**Essential MCU regulator, mitochondrial (Smdt1), Mus musculus**

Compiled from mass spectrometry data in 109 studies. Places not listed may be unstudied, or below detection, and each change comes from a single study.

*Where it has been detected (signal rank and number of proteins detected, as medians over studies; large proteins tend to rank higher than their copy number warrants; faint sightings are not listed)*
intestine; no. 840 of 7800 (2 studies, 760 to 920)
pancreatic cancer cells; no. 860 of 7100 (1 study)
hippocampal neurons; no. 1600 of 8000 (1 study)
skeletal muscle fibers; no. 810 of 1800 (1 study)
gastric epithelial cells; no. 1300 of 4400 (1 study)
intestinal epithelial cells; no. 1900 of 7300 (1 study)
colon epithelial cells; no. 1600 of 3900 (2 studies, 1500 to 1600)
skeletal muscle; no. 2100 of 6500 (3 studies, 780 to 2200)
spinal cord stem cell cultures; no. 2400 of 7700 (1 study)
hippocampus; no. 2200 of 5900 (12 studies, middle half 1600 to 3500)
cerebellum; no. 2300 of 6600 (3 studies, 93 to 4300)
brain endothelial cells; no. 2400 of 7200 (1 study)
cardiomyocytes; no. 2100 of 5500 (1 study)
ileum; no. 2300 of 6100 (1 study)
proximal colon; no. 2400 of 5900 (1 study)
lens fiber cells; no. 1500 of 2400 (1 study)
soleus muscle; no. 2300 of 5000 (3 studies, 1200 to 2500)
distal colon; no. 2500 of 6000 (1 study)
RAW264.7 cells; no. 1700 of 2800 (1 study)
mast cells; no. 2600 of 6600 (1 study)
small intestine epithelium; no. 2400 of 4900 (1 study)
γδT17 cells; no. 2700 of 6100 (1 study)
kidney; no. 3000 of 7400 (5 studies, 160 to 6900)
aorta; no. 2400 of 4600 (2 studies, 2300 to 2500)
intestinal organoids; no. 2600 of 5300 (2 studies)
bone marrow-derived macrophages; no. 2700 of 5600 (2 studies, 2600 to 2800)
heart; no. 2900 of 6000 (2 studies, 2500 to 3400)
colon; no. 3600 of 8800 (3 studies, 2200 to 3700)
cortical neurons; no. 3000 of 6000 (1 study)
pancreas; no. 3300 of 7000 (3 studies, 260 to 4800)
embryonic fibroblasts; no. 3300 of 6900 (5 studies, 1900 to 5200)
brain; no. 3100 of 5800 (10 studies, middle half 2800 to 3600)
Paneth cells; no. 2800 of 4600 (1 study)
small cell lung cancer cells; no. 3100 of 5700 (1 study)
cortical cultures (Mus musculus with Human alphaherpesvirus 1); no. 2700 of 4100 (1 study)
brown adipose tissue; no. 3300 of 6000 (2 studies, 3200 to 3300)
GT1-7 cells; no. 2800 of 4200 (1 study)
cortical cultures; no. 2800 of 4200 (1 study)
small intestine; no. 3600 of 6900 (1 study)
Hoxb8-derived neutrophils; no. 2700 of 3900 (1 study)
cardiac outflow tract; no. 3400 of 6200 (1 study)
primary myoblasts; no. 3400 of 6000 (1 study)
blood myeloid cells; no. 3400 of 6000 (1 study)
dorsal root ganglion; no. 4200 of 8800 (2 studies, 3900 to 4400)
fibroblasts; no. 4000 of 7900 (1 study)
J774A.1 cells; no. 3500 of 5900 (1 study)
colon epithelium (Mus musculus with Citrobacter rodentium); no. 3600 of 6300 (1 study)
thymus; no. 4000 of 7900 (2 studies, 3600 to 4500)
lung; no. 4100 of 8200 (2 studies, 3000 to 5200)
kidney tubules; no. 3800 of 6600 (1 study)
kidney glomerulus; no. 4400 of 8800 (1 study)
bEnd.3 cells; no. 3500 of 5600 (1 study)
adipose tissue; no. 3900 of 6500 (1 study)
pancreatic islets; no. 4600 of 8400 (3 studies, 2800 to 5900)
liver; no. 4100 of 6900 (10 studies, middle half 3200 to 4800)
retina; no. 4000 of 6100 (3 studies, 2800 to 5100)
forearm bone; no. 4100 of 6400 (1 study)
muscle stem cells; no. 4300 of 6900 (1 study)
spleen; no. 4800 of 8400 (4 studies, 3900 to 5400)
hippocampal graft (Homo sapiens with Mus musculus); no. 4700 of 7600 (1 study)
striatum; no. 4500 of 6500 (3 studies, 2200 to 4600)
CD4+ T cells; no. 4900 of 7500 (2 studies, 4500 to 5200)
IMG microglial cells; no. 5600 of 8100 (1 study)
glomeruli; no. 6700 of 9700 (1 study)

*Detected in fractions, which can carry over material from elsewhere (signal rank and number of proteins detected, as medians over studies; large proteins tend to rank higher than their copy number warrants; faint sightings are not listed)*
brain, mitochondria; no. 470 of 1900 (1 study)
small intestinal epithelial cells, membranes; no. 1100 of 6400 (1 study)
hepatic stellate cells, membranes; no. 1000 of 3900 (1 study)
bone marrow, membranes; no. 2700 of 8900 (1 study)

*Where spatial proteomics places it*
mitochondrion; liver

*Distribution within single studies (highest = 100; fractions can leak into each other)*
dorsal spinal cord 100, dorsal root ganglion 75, sciatic nerve 35
fractions of 4T1 cells: blebbisomes 100, 2800 g pellet 69, motile vesicles 41, large extracellular vesicles 14

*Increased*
CD3/CD28 activation for 48 h vs non-stimulated, empty vector, in primary CD4+ T cells from mice transduced with an empty vector: 1.7× (n=4)
differentiated enterocyte-like state (Wnt inhibition with IWP-2) vs crypt-like state (Wnt stimulation with CHIR99021), in mini-gut organoids grown from mouse Lgr5+ intestinal stem cells in Matrigel: 1.9× (n=3)
differentiated (Wnt inhibition, IWP-2) vs crypt-like (Wnt stimulation, CHIR99021), in mini-gut organoids grown in Matrigel from mouse Lgr5+ intestinal stem cells: 1.9× (n=3)
IgE and IL-33 vs untreated, in cultured primary mouse mast cells: 1.7× (n=4)
IgE, IL-4 and IL-33 vs untreated, in cultured primary mouse mast cells: 1.5× (n=4)
14-week-old vs 4-week-old females, in sciatic nerve of C57BL/6J mice: 2× (n=3)

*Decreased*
wild-type C. rodentium-attached cells (6 dpi) vs uninfected, in EpCAM+ colonic epithelial cells sorted from distal colon of C57BL/6 mice: 1.7× (n=3)
CRM12 C. rodentium-attached cells (6 dpi) vs uninfected, in EpCAM+ colonic epithelial cells sorted from distal colon of C57BL/6 mice: 1.5× (n=3)

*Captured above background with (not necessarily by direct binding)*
PSD95 intrabody-TurboID vs control TurboID, AppNL-G-F mice, 6 months, in biotinylated proteins captured from hippocampal CA1 pyramidal neurons of mice: 2.8× (n=4)
PSD95-TurboID in stratum radiatum vs control TurboID, in biotinylated proteins captured from hippocampal CA1 of mice: quantified only in Stratum radiatum (n=4)

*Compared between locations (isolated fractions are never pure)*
brain capillary fraction vs whole brain lysate, in Mus musculus: 2.2× lower (n=4)
lung vs liver, ZT7, in Mus musculus nuclear extract: 3.7× higher (n=3)
nucleus vs whole cell input, in mouse neural stem cells: 1.9× higher (n=4)